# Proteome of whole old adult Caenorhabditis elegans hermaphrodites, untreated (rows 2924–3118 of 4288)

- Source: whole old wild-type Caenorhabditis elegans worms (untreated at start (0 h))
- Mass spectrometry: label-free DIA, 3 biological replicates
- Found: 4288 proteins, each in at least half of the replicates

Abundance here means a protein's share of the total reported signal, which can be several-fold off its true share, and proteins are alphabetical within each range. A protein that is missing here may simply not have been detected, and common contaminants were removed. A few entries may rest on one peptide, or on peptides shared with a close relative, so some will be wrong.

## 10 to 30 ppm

| gene | accession | description |
| --- | --- | --- |
| 3E324 | G5EEZ4 | WD repeat-containing protein 55 |
| aakg-2 | O02168 | CBS domain-containing protein |
| abhd-11.2 | O45707 | sn-1-specific diacylglycerol lipase ABHD11 |
| acbp-3 | Q20507 | Acyl-CoA-binding protein homolog 3 |
| acc-3 | G5EDN0 | Acetylcholine-gated chloride channel subunit acc-3 |
| acl-1 | Q93841 | Putative 1-acyl-sn-glycerol-3-phosphate acyltransferase acl-1 |
| acp-1 | Q23534 | Putative acid phosphatase 1 |
| aly-2 | O62183 | Chromatin target of PRMT1 protein C-terminal domain-containing protein |
| B0035.15 | Q17439 | Uncharacterized protein B0035.15 |
| B0205.13 | Q336L1 | NADH dehydrogenase [ubiquinone] 1 alpha subcomplex subunit 1 |
| B0464.6 | Q03564 | Uncharacterized protein B0464.6 |
| B0511.6 | O61815 | ATP-dependent RNA helicase |
| B0564.2 | Q17527 | Fe2OG dioxygenase domain-containing protein |
| bud-31 | P34313 | Protein BUD31 homolog |
| C01G10.7 | Q93167 | Citramalyl-CoA lyase, mitochondrial |
| C04E12.4 | O76677 | PAW domain-containing protein |
| C05D9.9 | H2KYG6 | TransThyretin-Related family domain |
| C08F8.3 | Q17829 | Uncharacterized protein |
| C11D2.4 | O45069 | Queuosine 5'-phosphate N-glycosylase/hydrolase |
| C24G6.8 | O76387 | Probable peptidyl-tRNA hydrolase 2 |
| C25E10.10 | Q18159 | TIL domain-containing protein |
| C27F2.10 | Q95QU0 | PCI domain-containing protein 2 homolog |
| C33A12.3 | Q18357 | UPF0462 protein C4orf33 homolog |
| C44B7.7 | Q18596 | gamma-glutamylcyclotransferase |
| C55A6.3 | P90778 | DeHydrogenases, Short chain |
| cdd-1 | Q22922 | Cytidine deaminase |
| cdr-6 | G5EET3 | CaDmium Responsive |
| ced-7 | P34358 | ABC transporter ced-7 |
| CELE_D1054.8 | Q18946 | DeHydrogenases, Short chain |
| CELE_D1086.6 | O17729 | DUF19 domain-containing protein |
| CELE_D2096.13 | Q0MQ67 | TransThyretin-Related family domain |
| CELE_F07A11.5 | Q19133 | Ribokinase |
| CELE_F10E7.5 | Q19302 | Ribosome assembly factor mrt4 |
| CELE_F12F6.1 | G5EE62 | BEN domain-containing protein |
| CELE_F22G12.4 | O45398 | ANK_REP_REGION domain-containing protein |
| CELE_F45D3.4 | Q20420 | Uncharacterized protein |
| CELE_F45F2.9 | E1B6Q7 | 5'-deoxynucleotidase HDDC2 |
| CELE_F48A11.4 | O17369 | F-box associated domain-containing protein |
| CELE_F54A3.2 | Q9N4J7 | TOG domain-containing protein |
| CELE_F55A12.5 | O01756 | Telomere_reg-2 domain-containing protein |
| CELE_F58B3.6 | Q20965 | Interferon-related developmental regulator N-terminal domain-containing protein |
| CELE_F59A6.12 | Q2V4S7 | C6 domain-containing protein |
| CELE_K02B12.7 | P90904 | ADP-ribosylation factor GTPase-activating protein 1 |
| CELE_K08D8.6 | G5ECH9 | CUB-like domain-containing protein |
| CELE_M60.4 | Q7Z2A6 | MARVEL domain-containing protein |
| CELE_R02F11.3 | H2KZ89 | Cation efflux protein cytoplasmic domain-containing protein |
| CELE_R08F11.1 | O01893 | Non-lysosomal glucosylceramidase |
| CELE_R10H10.3 | Q21916 | CUB domain-containing protein |
| CELE_R74.8 | O45722 | RING-type domain-containing protein |
| CELE_T04C9.1 | H2KZV6 | Rho GTPase-activating protein 26 |
| CELE_T12A2.1 | Q22419 |  |
| CELE_T16G1.7 | Q9U368 | CHK kinase-like domain-containing protein |
| CELE_T16G1.9 | Q9U367 | EIF3k |
| CELE_T20D3.14 | C6KRJ5 | CHCH domain-containing protein |
| CELE_Y106G6H.8 | Q9U2Z9 | Transmembrane protein 256 homolog |
| CELE_Y111B2A.12 | E0R7L2 | WD_REPEATS_REGION domain-containing protein |
| CELE_Y12A6A.1 | Q9XXJ4 | TPM domain-containing protein |
| CELE_Y39A3CL.4 | G4SRU7 | TLDc domain-containing protein |
| CELE_Y50D4C.6 | Q8IAA1 | Cysteine dioxygenase |
| CELE_Y53C12A.3 | O18212 | Protein YIPF |
| CELE_Y54E2A.4 | Q9XWI1 | Activating signal cointegrator 1 complex subunit 3 |
| CELE_Y60A3A.21 | D3NQB2 | Conserved secreted protein |
| CELE_Y82E9BR.18 | Q9BKR5 | Nuclear export mediator factor NEMF |
| cka-1 | A0A061AIW1 | Choline/ethanolamine kinase |
| ckc-1 | Q22820 | ethanolamine kinase |
| cmtr-1 | Q9NAA5 | Cap-specific mRNA (nucleoside-2'-O-)-methyltransferase 1 |
| cnb-1 | G5EDN6 | Protein phosphatase 2B regulatory subunit cnb-1 |
| coq-3 | O18235 | Ubiquinone biosynthesis O-methyltransferase, mitochondrial |
| coq-8 | Q18486 | Atypical kinase coq-8, mitochondrial |
| cpg-4 | O16883 | Chondroitin proteoglycan 4 |
| cpt-5 | G5EG54 | Choline/carnitine acyltransferase domain-containing protein |
| cpx-1 | Q9GUM7 | Putative complexin-1 |
| csnk-1 | Q8WQ99 | Casein kinase I gamma |
| ctnb-1 | P91401 | Beta-catenin-like protein 1 N-terminal domain-containing protein |
| cul-2 | Q17390 | Cullin-2 |
| cyk-3 | Q8WT44 | Ubiquitin carboxyl-terminal hydrolase cyk-3 |
| cyp-13A5 | Q27514 | Putative cytochrome P450 CYP13A5 |
| dhcr-24 | O17397 | Delta(24)-sterol reductase homolog dhcr-24 |
| dhp-1 | Q21773 | Dihydropyrimidinase 1 |
| dhrs-4 | G5EGA6 | Dehydrogenase/reductase SDR family member 4 |
| dlat-2 | O45279 | 2-oxoacid dehydrogenase acyltransferase catalytic domain-containing protein |
| dnc-1 | E2JKZ0 | Dynactin subunit 1 |
| dnj-14 | E5QCE7 | J domain-containing protein |
| dnj-16 | C1P627 | J domain-containing protein |
| E02H1.6 | Q09527 | Adenylate kinase isoenzyme 6 homolog |
| eak-7 | Q21342 | MTOR-associated protein MEAK7 |
| ech-2 | D1MN80 | Enoyl-CoA hydratase domain-containing protein 3, mitochondrial |
| egl-21 | O17754 | Carboxypeptidase E |
| ekl-4 | A8XQE0 | DNA methyltransferase 1-associated protein 1 |
| elo-2 | Q9XVQ9 | Long chain fatty acid elongase 2 |
| elpc-3 | Q23651 | Elongator complex protein 3 |
| exl-1 | O45405 | Chloride intracellular channel exl-1 |
| exo-3 | G5EBR7 | exodeoxyribonuclease III |
| F09E5.8 | P52057 | Pyridoxal phosphate homeostasis protein |
| F13H10.3 | Q19425 | Sodium-coupled neutral amino acid transporter 9 homolog |
| F25G6.8 | O16927 | Signal recognition particle 14 kDa protein |
| F26E4.3 | P90850 | Uncharacterized peptidase C1-like protein F26E4.3 |
| F57B9.1 | Q20939 | Putative pyridoxamine 5'-phosphate oxidase |
| frl-1 | Q9BL72 | GBD/FH3 domain-containing protein |
| gly-5 | Q95ZJ1 | Polypeptide N-acetylgalactosaminyltransferase 5 |
| gob-1 | Q9XTQ5 | Trehalose-phosphatase |
| gtf-2f2 | Q8MYM8 | General transcription factor IIF subunit 2 |
| hch-1 | Q21059 | Zinc metalloproteinase nas-34 |
| hda-3 | G5ECH0 | Histone deacetylase |
| hmgs-1 | P54871 | Hydroxymethylglutaryl-CoA synthase |
| homt-1 | Q9N4D9 | Alpha N-terminal protein methyltransferase 1 |
| hrpc-1 | Q9TZI2 | RRM domain-containing protein |
| hsp-12.3 | Q20164 | SHSP domain-containing protein |
| hyl-2 | Q7Z139 | Ceramide synthase hyl-2 |
| ile-2 | Q22170 | L-type lectin-like domain-containing protein |
| inx-16 | O61787 | Innexin-16 |
| ipla-1 | G5EEM9 | Intracellular phospholipase A1 |
| K12H4.3 | P34524 | Ribosome biogenesis protein BRX1 homolog |
| klp-19 | O45935 | Kinesin-like protein klp-19 |
| lact-4 | Q21523 | Beta-lactamase-related domain-containing protein |
| larp-5 | H2KZU0 | HTH La-type RNA-binding domain-containing protein |
| lelo-1 | Q22757 | GSKIP domain-containing protein |
| let-363 | Q95Q95 | Target of rapamycin homolog |
| let-858 | Q17336 | Pre-mRNA-splicing factor CWC22 homolog |
| lin-66 | A0A061AL58 | GATA-type domain-containing protein |
| lpd-3 | A0A0K3AQT9 | Bridge-like lipid transfer protein family member 1 C-terminal domain-containing protein |
| lys-4 | Q20964 | LYSozyme |
| map-1 | Q965Y1 | Methionine aminopeptidase |
| mask-1 | Q21920 | Ankyrin repeat and KH domain-containing protein mask-1 |
| max-2 | G5EGQ3 | Serine/threonine-protein kinase max-2 |
| metl-9 | Q22123 | DREV methyltransferase |
| mfsc-1 | D1MN75 | Major facilitator superfamily (MFS) profile domain-containing protein |
| mmab-1 | Q18218 | Corrinoid adenosyltransferase MMAB |
| moa-2 | Q09215 | Protein moa-2 |
| moc-1 | G5EGH2 | MoaB/Mog domain-containing protein |
| mppa-1 | Q95XN2 | Mitochondrial-processing peptidase subunit alpha |
| mrpl-23 | Q9GYS9 | Large ribosomal subunit protein uL23m |
| mrpl-46 | C0VXV6 | Large ribosomal subunit protein mL46 |
| mrps-10 | Q9XWV5 | Small ribosomal subunit protein uS10m |
| mrps-35 | Q9NEI6 | Small ribosomal subunit protein mS35 mitochondrial conserved domain-containing protein |
| mrps-7 | Q95Q11 | Small ribosomal subunit protein uS7m |
| mtx-1 | O45503 | Metaxin-1 homolog |
| natb-1 | Q965S3 | N-alpha-acetyltransferase 20 |
| ndx-9 | Q19427 | NAD-capped RNA hydrolase ndx-9 |
| nlp-56 | C6KRQ3 | Neuropeptide-Like Protein |
| npp-15 | P34343 | Nuclear pore complex protein 15 |
| npp-22 | Q8I4N3 | Nucleoporin ndc-1 |
| npp-24 | Q09372 | Protein npp-24 |
| ost-1 | P34714 | SPARC |
| par-1 | Q9TW45 | Serine/threonine-protein kinase par-1 |
| pfkb-1.2 | Q21122 | 6-phosphofructo-2-kinase/fructose-2,6-bisphosphatase |
| phf-10 | Q2A949 | PHD finger protein 10 |
| pkc-2 | P90980 | Protein kinase C-like 2 |
| pmp-1 | Q18597 | ABC transporter domain-containing protein |
| png-1 | Q9TW67 | Peptide-N(4)-(N-acetyl-beta-glucosaminyl)asparagine amidase |
| ppfr-4 | Q9N4E9 | Serine/threonine-protein phosphatase 4 regulatory subunit ppfr-4 |
| pps-1 | A0A061AE05 | Bifunctional 3'-phosphoadenosine 5'-phosphosulfate synthase pps-1 |
| pqn-41 | C7IVR4 | Polyglutamine-repeat protein pqn-41 |
| pqn-53 | Q21793 | Prion-like-(Q/N-rich)-domain-bearing protein |
| prmt-6 | O61833 | Methyltransferase domain-containing protein |
| prp-17 | O44729 | Pre-mRNA-processing factor 17 |
| ptc-1 | Q09614 | Protein patched homolog 1 |
| ptps-1 | O02058 | Putative 6-pyruvoyl tetrahydrobiopterin synthase |
| R102.4 | Q21890 | Uncharacterized protein R102.4 |
| rab-14 | Q93874 | Ras-related protein Rab-14 |
| rcs-1 | A8WFJ8 | RING-type domain-containing protein |
| rer-1 | P52879 | Protein RER1 homolog |
| ric-4 | A5PEW5 | Synaptosomal-associated protein |
| rpb-11 | Q9XVH6 | Probable DNA-directed RNA polymerase II subunit RPB11 |
| rpb-7 | Q9N3C9 | DNA-directed RNA polymerase II subunit RPB7 |
| rpb-9 | Q965S0 | DNA-directed RNA polymerase II subunit rpb-9 |
| sap-49 | Q09442 | Splicing factor 3B subunit 4 |
| scrm-1 | G3MU68 | Phospholipid scramblase |
| sec-22 | Q94241 | Vesicle-trafficking protein SEC22b |
| sek-1 | G5EDF7 | Dual specificity mitogen-activated protein kinase kinase sek-1 |
| sel-13 | Q22139 | Zinc finger protein 830 |
| sluh-7 | Q21278 | Pre-mRNA-splicing factor SLU7 |
| smc-4 | Q20060 | Structural maintenance of chromosomes protein 4 |
| sna-1 | O45149 | Small Nuclear RNA (snRNA) Associated protein |
| sna-2 | Q94050 | Small Nuclear RNA (snRNA) Associated protein |
| stam-1 | O01498 | Signal transducing adapter molecule 1 |
| swsn-2.2 | O02101 | SWI/SNF chromatin-remodeling accessory subunit 2 |
| T01D1.4 | P91416 | Probable inactive acireductone dioxygenase 1 |
| tag-151 | Q19329 | Pre-rRNA-processing protein TSR1 homolog |
| tag-321 | Q95QS6 | Transmembrane protein 65 |
| tat-1 | Q9U280 | Phospholipid-transporting ATPase tat-1 |
| tin-44 | O02161 | Probable mitochondrial import inner membrane translocase subunit tin-44 |
| tin-9.1 | Q17754 | Mitochondrial import inner membrane translocase subunit Tim9 |
| tps-1 | Q7YZT6 | Alpha,alpha-trehalose-phosphate synthase [UDP-forming] 1 |
| trm-1 | Q23270 | tRNA (guanine(26)-N(2))-dimethyltransferase |
| trm-2a | Q9N5L0 | tRNA (uracil(54)-C(5))-methyltransferase |
| ttc-36 | Q20683 | Tetratricopeptide repeat protein 36 |
| ttc-4 | Q09974 | Cns1/TTC4 wheel domain-containing protein |
| ung-1 | Q9U221 | Uracil-DNA glycosylase |
| vha-7 | B2MZD0 | V-type proton ATPase 116 kDa subunit a 4 |
| vms-1 | P34511 | tRNA endonuclease vms-1 |
| vps-22 | Q18258 | Vacuolar-sorting protein SNF8 |
| wrk-1 | H2KZN8 | Ig-like domain-containing protein |
| Y45G12B.2 | Q9N4Y9 | Zinc finger protein-like 1 homolog |
| zipt-7.2 | Q9XTQ7 | Zinc transporter zipt-7.2 |